**Cavia porcellus Atp5me, Uncharacterized protein**

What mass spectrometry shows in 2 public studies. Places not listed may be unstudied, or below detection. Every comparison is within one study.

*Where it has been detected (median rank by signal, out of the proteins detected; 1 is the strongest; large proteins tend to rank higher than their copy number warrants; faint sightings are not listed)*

cochlea — rank 460 of 1300 (1 study)
sclera — rank 1800 of 6100 (1 study)
choroid — rank 2100 of 6700 (1 study)
retina — rank 2900 of 6600 (1 study)